Arhgef38 Rho guanine nucleotide exchange factor 38, Mus musculus

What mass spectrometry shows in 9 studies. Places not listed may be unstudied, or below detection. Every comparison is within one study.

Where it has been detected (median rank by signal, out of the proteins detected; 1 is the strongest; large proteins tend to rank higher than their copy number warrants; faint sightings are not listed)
RAW264.7 cells (Mus musculus with Streptococcus suis) — no. 1100 of 2800 (1 study)
colon epithelial cells — no. 3000 of 7700 (1 study)
cerebral cortex — no. 4100 of 6800 (1 study)
colon — no. 5300 of 8800 (1 study)
lung — no. 5700 of 9100 (3 studies, 4700 to 5800)

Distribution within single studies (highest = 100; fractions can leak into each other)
fractions of 4T1 cells: large extracellular vesicles 100, 2800 g pellet 76, motile vesicles 45, small extracellular vesicles 40, down to blebbisomes 18

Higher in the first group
pancreas of mice; cerulein-induced acute pancreatitis vs sham: 1.6× (n=6)

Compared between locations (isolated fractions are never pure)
extracellular vesicles from mouse 4T1 breast cancer cells; MoVes vs large EVs: 2.6× lower (n=3)